Title: Proteins co-immunoprecipitating with the β23-mCherry amyloid-like protein in mouse primary cortical neurons

Primary cortical neurons from mouse embryos were transduced by lentivirus with β23-mCherry, the most aggregation-prone of a set of designed β-sheet proteins that form amyloid-like fibrils, or with mCherry alone. Anti-mCherry immunoprecipitation from mild detergent lysates four days after transduction captured proteins associated with the still largely soluble bait.

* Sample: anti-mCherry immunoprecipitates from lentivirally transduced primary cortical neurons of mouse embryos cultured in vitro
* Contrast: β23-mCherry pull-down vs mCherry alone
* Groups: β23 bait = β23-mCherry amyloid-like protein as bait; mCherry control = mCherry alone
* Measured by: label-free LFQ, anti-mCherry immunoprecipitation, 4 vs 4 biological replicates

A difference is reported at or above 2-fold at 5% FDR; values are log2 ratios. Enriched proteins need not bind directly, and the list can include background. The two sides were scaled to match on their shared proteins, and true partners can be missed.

Of 1364 proteins compared, 18 were enriched.

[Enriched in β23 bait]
gene	log2 ratio	consistent replicates
C2cd2l	+5.8	4/4
Hcfc1	+5.6	4/4
Ccdc88a	+4.4	4/4
Cep170b	+2.1	3/3
Ogt	+1.7	4/4
Bag6	+1.6	3/3
Grip1	+1.6	4/4

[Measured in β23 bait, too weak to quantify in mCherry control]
gene	replicates detected
Ddn	4/4
Mapk15	4/4
Znf532	4/4
Nfrkb	4/4
Tab1	4/4
Magi2	4/4
Nyap1	4/4
Sestd1	4/4
Mark4	4/4
Mpst	4/4
Csnk2a2	4/4

The O-GlcNAc transferase Ogt is enriched alongside its well-known partner Host cell factor 1, which is consistent with the two being captured as a complex. Several postsynaptic scaffold proteins, including Magi2, dendrin and Grip1, appear, as does the quality-control factor Bag6.